Proteins captured by IQGAP3 promoter region 2 DNA from human glioblastoma stem cell nuclear extracts [1-347 of 695]

Nuclear extracts from glioblastoma stem cells grown in suspension were mixed with a biotinylated DNA fragment covering a second part of the IQGAP3 promoter. Bound proteins were pulled down with anti-biotin beads and compared with a control pull-down. IQGAP3 is induced by stiff matrix in these stem-like tumour cells and supports their self-renewal and radioresistance by stabilizing SOX2.

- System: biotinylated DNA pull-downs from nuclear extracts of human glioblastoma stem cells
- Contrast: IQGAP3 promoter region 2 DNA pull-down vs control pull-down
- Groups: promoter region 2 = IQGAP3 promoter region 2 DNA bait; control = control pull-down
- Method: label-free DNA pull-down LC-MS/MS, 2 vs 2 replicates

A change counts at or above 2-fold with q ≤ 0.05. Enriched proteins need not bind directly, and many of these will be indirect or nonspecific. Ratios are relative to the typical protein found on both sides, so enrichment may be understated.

Of 3104 proteins compared, 695 were enriched.

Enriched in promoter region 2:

| gene | protein | fold | consistent replicates |
| --- | --- | --- | --- |
| KCTD14 | BTB/POZ domain-containing protein KCTD14 | 92-fold | 2/2 |
| TLK1 | Serine/threonine-protein kinase tousled-like 1 | 61-fold | 2/2 |
| CLASP2 | CLIP-associating protein 2 | 40-fold | 2/2 |
| MPG | DNA-3-methyladenine glycosylase | 40-fold | 2/2 |
| TOP3A | DNA topoisomerase 3-alpha | 39-fold | 2/2 |
| NCAPG | Condensin complex subunit 3 | 39-fold | 2/2 |
| SMARCAL1 | SWI/SNF-related matrix-associated actin-dependent regulator of chromatin subfamily A-like protein 1 | 37-fold | 2/2 |
| ACOT9 | Acyl-coenzyme A thioesterase 9, mitochondrial | 33-fold | 2/2 |
| ITPRID2 | Protein ITPRID2 | 32-fold | 2/2 |
| FLNA | Filamin-A | 31-fold | 2/2 |
| LIN54 | Protein lin-54 homolog | 31-fold | 2/2 |
| DDB2 | DNA damage-binding protein 2 | 30-fold | 2/2 |
| SPTBN2 | Spectrin beta chain, non-erythrocytic 2 | 29-fold | 2/2 |
| MSH6 | DNA mismatch repair protein Msh6 | 27-fold | 2/2 |
| RECQL | ATP-dependent DNA helicase Q1 | 27-fold | 2/2 |
| HMCES | Abasic site processing protein HMCES | 26-fold | 2/2 |
| NAB1 | NGFI-A-binding protein 1 | 25-fold | 2/2 |
| PARP14 | Protein mono-ADP-ribosyltransferase PARP14 | 24-fold | 2/2 |
| MSH2 | DNA mismatch repair protein Msh2 | 24-fold | 2/2 |
| HDLBP | Vigilin | 24-fold | 2/2 |
| SMAD4 | Mothers against decapentaplegic homolog 4 | 24-fold | 2/2 |
| PURB | Transcriptional regulator protein Pur-beta | 24-fold | 2/2 |
| CDK4 | Cyclin-dependent kinase 4 | 23-fold | 2/2 |
| CKAP5 | Cytoskeleton-associated protein 5 | 23-fold | 2/2 |
| LRRFIP2 | Leucine-rich repeat flightless-interacting protein 2 | 22-fold | 2/2 |
| POLE2 | DNA polymerase epsilon subunit 2 | 22-fold | 2/2 |
| FLNB | Filamin-B | 21-fold | 2/2 |
| CUL4A | Cullin-4A | 19-fold | 2/2 |
| ACLY | ATP-citrate synthase | 18-fold | 2/2 |
| PAXX | Protein PAXX | 17-fold | 2/2 |
| CIRBP | Cold-inducible RNA-binding protein | 17-fold | 2/2 |
| MEIS1 | Homeobox protein Meis1 | 17-fold | 2/2 |
| DDB1 | DNA damage-binding protein 1 | 17-fold | 2/2 |
| RFX5 | DNA-binding protein RFX5 | 16-fold | 2/2 |
| SPTAN1 | Spectrin alpha chain, non-erythrocytic 1 | 16-fold | 2/2 |
| PURA | Transcriptional activator protein Pur-alpha | 16-fold | 2/2 |
| ANLN | Anillin | 15-fold | 2/2 |
| CHMP4B | Charged multivesicular body protein 4b | 15-fold | 2/2 |
| PRDX1 | Peroxiredoxin-1 | 15-fold | 2/2 |
| SPTBN1 | Spectrin beta chain, non-erythrocytic 1 | 15-fold | 2/2 |
| ZBTB47 | Zinc finger and BTB domain-containing protein 47 | 15-fold | 2/2 |
| SSBP1 | Single-stranded DNA-binding protein, mitochondrial | 14-fold | 2/2 |
| SMARCAD1 | SWI/SNF-related matrix-associated actin-dependent regulator of chromatin subfamily A containing DEAD/H box 1 | 14-fold | 2/2 |
| GRAMD1A | Protein Aster-A | 14-fold | 2/2 |
| DBN1 | Drebrin | 14-fold | 2/2 |
| HSPA14 | Heat shock 70 kDa protein 14 | 14-fold | 2/2 |
| POLE | DNA polymerase epsilon catalytic subunit A | 14-fold | 2/2 |
| ERLIN1 | Erlin-1 | 13-fold | 2/2 |
| KIF4A | Chromosome-associated kinesin KIF4A | 13-fold | 2/2 |
| UTP25 | U3 small nucleolar RNA-associated protein 25 homolog | 13-fold | 2/2 |
| CAMK2D | Calcium/calmodulin-dependent protein kinase type II subunit delta | 13-fold | 2/2 |
| EDC4 | Enhancer of mRNA-decapping protein 4 | 13-fold | 2/2 |
| ARNT2 | Aryl hydrocarbon receptor nuclear translocator 2 | 13-fold | 2/2 |
| CORO1C | Coronin-1C | 13-fold | 2/2 |
| TP53BP1 | TP53-binding protein 1 | 13-fold | 2/2 |
| RBM4 | RNA-binding protein 4 | 13-fold | 2/2 |
| CSRP2 | Cysteine and glycine-rich protein 2 | 13-fold | 2/2 |
| SMCHD1 | Structural maintenance of chromosomes flexible hinge domain-containing protein 1 | 13-fold | 2/2 |
| SEC23B | Protein transport protein Sec23B | 13-fold | 2/2 |
| ERLIN2 | Erlin-2 | 13-fold | 2/2 |
| PNKP | Bifunctional polynucleotide phosphatase/kinase | 12-fold | 2/2 |
| NOTCH3 | Neurogenic locus notch homolog protein 3 | 12-fold | 2/2 |
| POLR3F | DNA-directed RNA polymerase III subunit RPC6 | 12-fold | 2/2 |
| GNAO1 | Guanine nucleotide-binding protein G(o) subunit alpha | 12-fold | 2/2 |
| OGT | UDP-N-acetylglucosamine--peptide N-acetylglucosaminyltransferase 110 kDa subunit | 12-fold | 2/2 |
| GNA11 | Guanine nucleotide-binding protein subunit alpha-11 | 12-fold | 2/2 |
| SOAT1 | Sterol O-acyltransferase 1 | 12-fold | 2/2 |
| PCBP2 | Poly(rC)-binding protein 2 | 12-fold | 2/2 |
| MTARC1 | Mitochondrial amidoxime-reducing component 1 | 12-fold | 2/2 |
| SOX9 | Transcription factor SOX-9 | 12-fold | 2/2 |
| VRK3 | Serine/threonine-protein kinase VRK3 | 11-fold | 2/2 |
| FN3K | Fructosamine-3-kinase | 11-fold | 2/2 |
| TNC | Tenascin | 11-fold | 2/2 |
| COX6C | Cytochrome c oxidase subunit 6C | 11-fold | 2/2 |
| SEPTIN2 | Septin-2 | 11-fold | 2/2 |
| MAPK1 | Mitogen-activated protein kinase 1 | 11-fold | 2/2 |
| E2F3 | Transcription factor E2F3 | 11-fold | 2/2 |
| NABP2 | SOSS complex subunit B1 | 11-fold | 2/2 |
| XPA | DNA repair protein complementing XP-A cells | 11-fold | 2/2 |
| DNMT1 | DNA (cytosine-5)-methyltransferase 1 | 10-fold | 2/2 |
| PBX1 | Pre-B-cell leukemia transcription factor 1 | 10-fold | 2/2 |
| SEPTIN11 | Septin-11 | 10-fold | 2/2 |
| ANAPC1 | Anaphase-promoting complex subunit 1 | 10-fold | 2/2 |
| RPA3 | Replication protein A 14 kDa subunit | 10-fold | 2/2 |
| CCNA2 | Cyclin-A2 | 10-fold | 2/2 |
| ORC3 | Origin recognition complex subunit 3 | 10-fold | 2/2 |
| PRPS1 | Ribose-phosphate pyrophosphokinase 1 | 9.9-fold | 2/2 |
| GRSF1 | G-rich sequence factor 1 | 9.8-fold | 2/2 |
| THYN1 | Thymocyte nuclear protein 1 | 9.6-fold | 2/2 |
| LIN9 | Protein lin-9 homolog | 9.5-fold | 2/2 |
| DENR | Density-regulated protein | 9.4-fold | 2/2 |
| ARNT | Aryl hydrocarbon receptor nuclear translocator | 9.4-fold | 2/2 |
| RMI1 | RecQ-mediated genome instability protein 1 | 9.3-fold | 2/2 |
| SKI | Ski oncogene | 9.3-fold | 2/2 |
| COPG2 | Coatomer subunit gamma-2 | 9.3-fold | 2/2 |
| GLIPR2 | Golgi-associated plant pathogenesis-related protein 1 | 9.3-fold | 2/2 |
| E2F7 | Transcription factor E2F7 | 9.2-fold | 2/2 |
| LIG4 | DNA ligase 4 | 9.1-fold | 2/2 |
| YLPM1 | YLP motif-containing protein 1 | 9-fold | 2/2 |
| RFXANK | DNA-binding protein RFXANK | 9-fold | 2/2 |
| MCM6 | DNA replication licensing factor MCM6 | 8.7-fold | 2/2 |
| TPR | Nucleoprotein TPR | 8.7-fold | 2/2 |
| EIF5 | Eukaryotic translation initiation factor 5 | 8.7-fold | 2/2 |
| HSD17B4 | Peroxisomal multifunctional enzyme type 2 | 8.7-fold | 2/2 |
| PRPF18 | Pre-mRNA-splicing factor 18 | 8.6-fold | 2/2 |
| MCTS1 | Malignant T-cell-amplified sequence 1 | 8.6-fold | 2/2 |
| FLII | Protein flightless-1 homolog | 8.5-fold | 2/2 |
| FERMT2 | Fermitin family homolog 2 | 8.5-fold | 2/2 |
| ITPR3 | Inositol 1,4,5-trisphosphate-gated calcium channel ITPR3 | 8.4-fold | 2/2 |
| POLB | DNA polymerase beta | 8.3-fold | 2/2 |
| TRMT6 | tRNA (adenine(58)-N(1))-methyltransferase non-catalytic subunit TRM6 | 8.2-fold | 2/2 |
| HNRNPK | Heterogeneous nuclear ribonucleoprotein K | 8.1-fold | 2/2 |
| APEX1 | DNA repair nuclease/redox regulator APEX1 | 8.1-fold | 2/2 |
| COL4A1 | Collagen alpha-1(IV) chain | 8.1-fold | 2/2 |
| MYCN | N-myc proto-oncogene protein | 8-fold | 2/2 |
| MFGE8 | Lactadherin | 8-fold | 2/2 |
| GTPBP1 | GTP-binding protein 1 | 8-fold | 2/2 |
| THY1 | Thy-1 membrane glycoprotein | 8-fold | 2/2 |
| SACM1L | Phosphatidylinositol-3-phosphatase SAC1 | 7.9-fold | 2/2 |
| RBM12B | RNA-binding protein 12B | 7.9-fold | 2/2 |
| OGDH | 2-oxoglutarate dehydrogenase complex component E1 | 7.9-fold | 2/2 |
| LIMA1 | LIM domain and actin-binding protein 1 | 7.9-fold | 2/2 |
| TTF2 | Transcription termination factor 2 | 7.9-fold | 2/2 |
| HMGB3 | High mobility group protein B3 | 7.8-fold | 2/2 |
| RPA1 | Replication protein A 70 kDa DNA-binding subunit | 7.8-fold | 2/2 |
| LANCL2 | LanC-like protein 2 | 7.7-fold | 2/2 |
| NFS1 | Cysteine desulfurase | 7.6-fold | 2/2 |
| NDUFS1 | NADH-ubiquinone oxidoreductase 75 kDa subunit, mitochondrial | 7.6-fold | 2/2 |
| NOTCH2 | Neurogenic locus notch homolog protein 2 | 7.6-fold | 2/2 |
| MSH3 | DNA mismatch repair protein Msh3 | 7.5-fold | 2/2 |
| RPA2 | Replication protein A 32 kDa subunit | 7.4-fold | 2/2 |
| MYO6 | Unconventional myosin-VI | 7.4-fold | 2/2 |
| SETD1A | Histone-lysine N-methyltransferase SETD1A | 7.4-fold | 2/2 |
| DLST | Dihydrolipoyllysine-residue succinyltransferase component of 2-oxoglutarate dehydrogenase complex, mitochondrial | 7.4-fold | 2/2 |
| DOCK1 | Dedicator of cytokinesis protein 1 | 7.4-fold | 2/2 |
| PIAS2 | E3 SUMO-protein ligase PIAS2 | 7.3-fold | 2/2 |
| WRN | Bifunctional 3'-5' exonuclease/ATP-dependent helicase WRN | 7.2-fold | 2/2 |
| CGN | Cingulin | 7.1-fold | 2/2 |
| ACTN4 | Alpha-actinin-4 | 7.1-fold | 2/2 |
| THAP11 | THAP domain-containing protein 11 | 7-fold | 2/2 |
| GLE1 | mRNA export factor GLE1 | 7-fold | 2/2 |
| CNTNAP1 | Contactin-associated protein 1 | 6.9-fold | 2/2 |
| THAP12 | 52 kDa repressor of the inhibitor of the protein kinase | 6.9-fold | 2/2 |
| DIP2C | Disco-interacting protein 2 homolog C | 6.9-fold | 2/2 |
| GLI3 | Transcriptional activator GLI3 | 6.9-fold | 2/2 |
| ALDH18A1 | Delta-1-pyrroline-5-carboxylate synthase | 6.9-fold | 2/2 |
| RBL1 | Retinoblastoma-like protein 1 | 6.9-fold | 2/2 |
| POLR3H | DNA-directed RNA polymerase III subunit RPC8 | 6.8-fold | 2/2 |
| FLOT2 | Flotillin-2 | 6.8-fold | 2/2 |
| POLG2 | DNA polymerase subunit gamma-2 | 6.8-fold | 2/2 |
| MYO18A | Unconventional myosin-XVIIIa | 6.8-fold | 2/2 |
| IMPDH2 | Inosine-5'-monophosphate dehydrogenase 2 | 6.7-fold | 2/2 |
| CACYBP | Calcyclin-binding protein | 6.7-fold | 2/2 |
| GNAI3 | Guanine nucleotide-binding protein G(i) subunit alpha-3 | 6.7-fold | 2/2 |
| INTS5 | Integrator complex subunit 5 | 6.7-fold | 2/2 |
| DDX1 | ATP-dependent RNA helicase DDX1 | 6.7-fold | 2/2 |
| SEPTIN9 | Septin-9 | 6.6-fold | 2/2 |
| INTS3 | Integrator complex subunit 3 | 6.6-fold | 2/2 |
| COL5A1 | Collagen alpha-1(V) chain | 6.6-fold | 2/2 |
| ZMYM2 | Zinc finger MYM-type protein 2 | 6.6-fold | 2/2 |
| CGGBP1 | CGG triplet repeat-binding protein 1 | 6.5-fold | 2/2 |
| CCNB1 | G2/mitotic-specific cyclin-B1 | 6.5-fold | 2/2 |
| C3orf38 | Uncharacterized protein C3orf38 | 6.4-fold | 2/2 |
| NUP85 | Nuclear pore complex protein Nup85 | 6.4-fold | 2/2 |
| CRIP2 | Cysteine-rich protein 2 | 6.4-fold | 2/2 |
| XRCC4 | DNA repair protein XRCC4 | 6.3-fold | 2/2 |
| GMPS | GMP synthase [glutamine-hydrolyzing] | 6.3-fold | 2/2 |
| SERBP1 | SERPINE1 mRNA-binding protein 1 | 6.3-fold | 2/2 |
| HDGF | Hepatoma-derived growth factor | 6.2-fold | 2/2 |
| NPAS3 | Neuronal PAS domain-containing protein 3 | 6.2-fold | 2/2 |
| ATAD2B | ATPase family AAA domain-containing protein 2B | 6.2-fold | 2/2 |
| DR1 | Protein Dr1 | 6.2-fold | 2/2 |
| TTC14 | Tetratricopeptide repeat protein 14 | 6.1-fold | 2/2 |
| PBX2 | Pre-B-cell leukemia transcription factor 2 | 6.1-fold | 2/2 |
| POLE3 | DNA polymerase epsilon subunit 3 | 6.1-fold | 2/2 |
| PEG10 | Retrotransposon-derived protein PEG10 | 6.1-fold | 2/2 |
| NFRKB | Nuclear factor related to kappa-B-binding protein | 6-fold | 2/2 |
| BCKDK | Branched-chain alpha-ketoacid dehydrogenase kinase | 6-fold | 2/2 |
| MTG1 | Mitochondrial ribosome-associated GTPase 1 | 6-fold | 2/2 |
| PLOD3 | Multifunctional procollagen lysine hydroxylase and glycosyltransferase LH3 | 5.9-fold | 2/2 |
| RTCB | RNA-splicing ligase RtcB homolog | 5.9-fold | 2/2 |
| GPX4 | Phospholipid hydroperoxide glutathione peroxidase GPX4 | 5.9-fold | 2/2 |
| CAND1 | Cullin-associated NEDD8-dissociated protein 1 | 5.8-fold | 2/2 |
| GNAI2 | Guanine nucleotide-binding protein G(i) subunit alpha-2 | 5.8-fold | 2/2 |
| RCC2 | Protein RCC2 | 5.8-fold | 2/2 |
| SH3PXD2B | SH3 and PX domain-containing protein 2B | 5.7-fold | 2/2 |
| TAF15 | TATA-binding protein-associated factor 2N | 5.7-fold | 2/2 |
| TARDBP | TAR DNA-binding protein 43 | 5.7-fold | 2/2 |
| EEF1G | Elongation factor 1-gamma | 5.7-fold | 2/2 |
| PPP2R2A | Serine/threonine-protein phosphatase 2A 55 kDa regulatory subunit B alpha isoform | 5.7-fold | 2/2 |
| RTRAF | RNA transcription, translation and transport factor protein | 5.7-fold | 2/2 |
| DNAJC2 | DnaJ homolog subfamily C member 2 | 5.7-fold | 2/2 |
| GNAS | Guanine nucleotide-binding protein G(s) subunit alpha isoforms XLas | 5.7-fold | 2/2 |
| EIF2AK2 | Interferon-induced, double-stranded RNA-activated protein kinase | 5.6-fold | 2/2 |
| HNRNPD | Heterogeneous nuclear ribonucleoprotein D0 | 5.6-fold | 2/2 |
| DDX6 | Probable ATP-dependent RNA helicase DDX6 | 5.6-fold | 2/2 |
| CDC27 | Cell division cycle protein 27 homolog | 5.6-fold | 2/2 |
| DNMBP | Dynamin-binding protein | 5.6-fold | 2/2 |
| GNB1 | Guanine nucleotide-binding protein G(I)/G(S)/G(T) subunit beta-1 | 5.6-fold | 2/2 |
| TIA1 | Cytotoxic granule associated RNA binding protein TIA1 | 5.6-fold | 2/2 |
| GARS1 | Glycine--tRNA ligase | 5.6-fold | 2/2 |
| FLOT1 | Flotillin-1 | 5.5-fold | 2/2 |
| SMPD4 | Sphingomyelin phosphodiesterase 4 | 5.5-fold | 2/2 |
| LMO7 | LIM domain only protein 7 | 5.5-fold | 2/2 |
| EEF1B2 | Elongation factor 1-beta | 5.5-fold | 2/2 |
| TFCP2 | Alpha-globin transcription factor CP2 | 5.5-fold | 2/2 |
| CTBP2 | C-terminal-binding protein 2 | 5.5-fold | 2/2 |
| TMOD3 | Tropomodulin-3 | 5.4-fold | 2/2 |
| GTF2I | General transcription factor II-I | 5.4-fold | 2/2 |
| HCFC1 | Host cell factor 1 | 5.4-fold | 2/2 |
| YES1 | Tyrosine-protein kinase Yes | 5.4-fold | 2/2 |
| DYNC1H1 | Cytoplasmic dynein 1 heavy chain 1 | 5.4-fold | 2/2 |
| ELMO1 | Engulfment and cell motility protein 1 | 5.3-fold | 2/2 |
| HMGB2 | High mobility group protein B2 | 5.3-fold | 2/2 |
| HSDL2 | Hydroxysteroid dehydrogenase-like protein 2 | 5.3-fold | 2/2 |
| MYBL2 | Myb-related protein B | 5.3-fold | 2/2 |
| ANXA2 | Annexin A2 | 5.3-fold | 2/2 |
| POLR3C | DNA-directed RNA polymerase III subunit RPC3 | 5.3-fold | 2/2 |
| AFAP1L1 | Actin filament-associated protein 1-like 1 | 5.3-fold | 2/2 |
| ZRANB3 | DNA annealing helicase and endonuclease ZRANB3 | 5.2-fold | 2/2 |
| TIMELESS | Protein timeless homolog | 5.2-fold | 2/2 |
| ZNF652 | Zinc finger protein 652 | 5.2-fold | 2/2 |
| YBX1 | Y-box-binding protein 1 | 5.2-fold | 2/2 |
| KLF16 | Krueppel-like factor 16 | 5.2-fold | 2/2 |
| SACS | Sacsin | 5.2-fold | 2/2 |
| TCEA1 | Transcription elongation factor A protein 1 | 5.1-fold | 2/2 |
| PLOD1 | Procollagen-lysine,2-oxoglutarate 5-dioxygenase 1 | 5.1-fold | 2/2 |
| EHD2 | EH domain-containing protein 2 | 5-fold | 2/2 |
| GAP43 | Neuromodulin | 5-fold | 2/2 |
| GNB4 | Guanine nucleotide-binding protein subunit beta-4 | 5-fold | 2/2 |
| CTNND1 | Catenin delta-1 | 5-fold | 2/2 |
| NUP98 | Nuclear pore complex protein Nup98-Nup96 | 5-fold | 2/2 |
| ZNF521 | Zinc finger protein 521 | 5-fold | 2/2 |
| DAAM1 | Disheveled-associated activator of morphogenesis 1 | 5-fold | 2/2 |
| MTFR1L | Mitochondrial fission regulator 1-like | 5-fold | 2/2 |
| HMG20A | High mobility group protein 20A | 5-fold | 2/2 |
| MMGT1 | ER membrane protein complex subunit 5 | 4.9-fold | 2/2 |
| ELMO2 | Engulfment and cell motility protein 2 | 4.9-fold | 2/2 |
| INTS8 | Integrator complex subunit 8 | 4.9-fold | 2/2 |
| OLIG2 | Oligodendrocyte transcription factor 2 | 4.8-fold | 2/2 |
| NUP155 | Nuclear pore complex protein Nup155 | 4.8-fold | 2/2 |
| RTF2 | Replication termination factor 2 | 4.8-fold | 2/2 |
| INPPL1 | Phosphatidylinositol 3,4,5-trisphosphate 5-phosphatase 2 | 4.7-fold | 2/2 |
| TCF12 | Transcription factor 12 | 4.7-fold | 2/2 |
| HNRNPLL | Heterogeneous nuclear ribonucleoprotein L-like | 4.7-fold | 2/2 |
| CAPN5 | Calpain-5 | 4.7-fold | 2/2 |
| CHD1L | Chromodomain-helicase-DNA-binding protein 1-like | 4.7-fold | 2/2 |
| HIP1 | Huntingtin-interacting protein 1 | 4.7-fold | 2/2 |
| MAP1S | Microtubule-associated protein 1S | 4.7-fold | 2/2 |
| KDM2B | Lysine-specific demethylase 2B | 4.6-fold | 2/2 |
| NUP62 | Nuclear pore glycoprotein p62 | 4.6-fold | 2/2 |
| PSMA7 | Proteasome subunit alpha type-7 | 4.6-fold | 2/2 |

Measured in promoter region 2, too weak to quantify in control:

| gene | protein | replicates detected |
| --- | --- | --- |
| CNBP | CCHC-type zinc finger nucleic acid binding protein | 2/2 |
| DLAT | Dihydrolipoyllysine-residue acetyltransferase component of pyruvate dehydrogenase complex, mitochondrial | 2/2 |
| GABPB1 | GA-binding protein subunit beta-1 | 2/2 |
| GABPA | GA-binding protein alpha chain | 2/2 |
| ZNF143 | Zinc finger protein 143 | 2/2 |
| ZBED1 | E3 SUMO-protein ligase ZBED1 | 2/2 |
| TLK2 | Serine/threonine-protein kinase tousled-like 2 | 2/2 |
| RBM3 | RNA-binding protein 3 | 2/2 |
| E2F4 | Transcription factor E2F4 | 2/2 |
| NMD3 | 60S ribosomal export protein NMD3 | 2/2 |
| RBPMS | RNA-binding protein with multiple splicing | 2/2 |
| NT5E | 5'-nucleotidase | 2/2 |
| MRE11 | Double-strand break repair protein MRE11 | 2/2 |
| RARA | Retinoic acid receptor alpha | 2/2 |
| KDM2A | Lysine-specific demethylase 2A | 2/2 |
| TWF2 | Twinfilin-2 | 2/2 |
| RAB29 | Ras-related protein Rab-7L1 | 2/2 |
| SEPHS1 | Selenide, water dikinase 1 | 2/2 |
| COPS4 | COP9 signalosome complex subunit 4 | 2/2 |
| IMPDH1 | Inosine-5'-monophosphate dehydrogenase 1 | 2/2 |
| EFR3B | Protein EFR3 homolog B | 2/2 |
| ZNF407 | Zinc finger protein 407 | 2/2 |
| KGD4 | Alpha-ketoglutarate dehydrogenase component 4 | 2/2 |
| GMEB1 | Glucocorticoid modulatory element-binding protein 1 | 2/2 |
| LGALS3 | Galectin-3 | 2/2 |
| RNASEH1 | Ribonuclease H1 | 2/2 |
| RSPRY1 | RING finger and SPRY domain-containing protein 1 | 2/2 |
| KMT2B | Histone-lysine N-methyltransferase 2B | 2/2 |
| POT1 | Protection of telomeres protein 1 | 2/2 |
| PALM2AKAP2 | PALM2-AKAP2 fusion protein | 2/2 |
| TRIM9 | E3 ubiquitin-protein ligase TRIM9 | 2/2 |
| NDUFAF7 | Protein arginine methyltransferase NDUFAF7, mitochondrial | 2/2 |
| EFHD1 | EF-hand domain-containing protein D1 | 2/2 |
| MAML2 | Mastermind-like protein 2 | 2/2 |
| ACTN1 | Alpha-actinin-1 | 2/2 |
| FSD1 | Fibronectin type III and SPRY domain-containing protein 1 | 2/2 |
| LIMCH1 | LIM and calponin homology domains-containing protein 1 | 2/2 |
| MYO5B | Unconventional myosin-Vb | 2/2 |
| CCNE1 | G1/S-specific cyclin-E1 | 2/2 |
| DOCK11 | Dedicator of cytokinesis protein 11 | 2/2 |
| NELFB | Negative elongation factor B | 2/2 |
| RXRA | Retinoic acid receptor RXR-alpha | 2/2 |
| VPS39 | Vam6/Vps39-like protein | 2/2 |
| PTK2 | Focal adhesion kinase 1 | 2/2 |
| GNG12 | Guanine nucleotide-binding protein G(I)/G(S)/G(O) subunit gamma-12 | 2/2 |
| NCAM1 | Neural cell adhesion molecule 1 | 2/2 |
| RMI2 | RecQ-mediated genome instability protein 2 | 2/2 |
| ELF2 | ETS-related transcription factor Elf-2 | 2/2 |
| TIGD7 | Tigger transposable element-derived protein 7 | 2/2 |
| TUBGCP2 | Gamma-tubulin complex component 2 | 2/2 |
| GIT1 | ARF GTPase-activating protein GIT1 | 2/2 |
| PRDM15 | PR domain zinc finger protein 15 | 2/2 |
| PCBP3 | Poly(rC)-binding protein 3 | 2/2 |
| MAP4K5 | Mitogen-activated protein kinase kinase kinase kinase 5 | 2/2 |
| TRIM24 | Transcription intermediary factor 1-alpha | 2/2 |
| LYN | Tyrosine-protein kinase Lyn | 2/2 |
| PTPN11 | Tyrosine-protein phosphatase non-receptor type 11 | 2/2 |
| UBTD1 | Ubiquitin domain-containing protein 1 | 2/2 |
| E2F5 | Transcription factor E2F5 | 2/2 |
| ZHX1 | Zinc fingers and homeoboxes protein 1 | 2/2 |
| PRDM2 | PR domain zinc finger protein 2 | 2/2 |
| GAS7 | Growth arrest-specific protein 7 | 2/2 |
| IRF2BPL | Probable E3 ubiquitin-protein ligase IRF2BPL | 2/2 |
| GNAZ | Guanine nucleotide-binding protein G(z) subunit alpha | 2/2 |
| HPF1 | Histone PARylation factor 1 | 2/2 |
| KDM3A | Lysine-specific demethylase 3A | 2/2 |
| LRCH3 | DISP complex protein LRCH3 | 2/2 |
| SMTN | Smoothelin | 2/2 |
| CLOCK | Circadian locomoter output cycles protein kaput | 2/2 |
| TBC1D24 | TBC1 domain family member 24 | 2/2 |
| RFTN1 | Raftlin | 2/2 |
| CDKN2A | Cyclin-dependent kinase inhibitor 2A | 2/2 |
| UNG | Uracil-DNA glycosylase | 2/2 |
| CORO1B | Coronin-1B | 2/2 |
| GNPAT | Dihydroxyacetone phosphate acyltransferase | 2/2 |
| SLC25A32 | Solute carrier family 25 member 32 | 2/2 |
| SPOP | Speckle-type POZ protein | 2/2 |
| CCDC82 | Coiled-coil domain-containing protein 82 | 2/2 |
| RFX4 | Transcription factor RFX4 | 2/2 |
| NDUFA5 | NADH dehydrogenase [ubiquinone] 1 alpha subcomplex subunit 5 | 2/2 |
| EFR3A | Protein EFR3 homolog A | 2/2 |
| COA8 | Cytochrome c oxidase assembly factor 8 | 2/2 |
| PPM1G | Protein phosphatase 1G | 2/2 |
| GMEB2 | Glucocorticoid modulatory element-binding protein 2 | 2/2 |
| PDHX | Pyruvate dehydrogenase protein X component, mitochondrial | 2/2 |
| GLDC | Glycine dehydrogenase (decarboxylating), mitochondrial | 2/2 |
| SEPTIN10 | Septin-10 | 2/2 |
| SIRT6 | NAD-dependent protein deacylase sirtuin-6 | 2/2 |
| ANKLE2 | Ankyrin repeat and LEM domain-containing protein 2 | 2/2 |
| STAT1 | Signal transducer and activator of transcription 1-alpha/beta | 2/2 |
| RAB34 | Ras-related protein Rab-34 | 2/2 |
| PHF1 | PHD finger protein 1 | 2/2 |
| PIN1 | Peptidyl-prolyl cis-trans isomerase NIMA-interacting 1 | 2/2 |
| CDC23 | Cell division cycle protein 23 homolog | 2/2 |
| TRIM32 | E3 ubiquitin-protein ligase TRIM32 | 2/2 |

E2F4, TFDP2 and LIN54 are enriched; these are components of the DREAM complex, which controls the promoters of cell-cycle genes. Other transcription factors enriched include SMAD4, ZNF143, GABPA with GABPB1, KLF16 and PKNOX1. Generic DNA repair proteins such as MSH2, MSH6, DDB2, MPG and TOP3A are also captured, and these bind DNA fragments with little regard to sequence.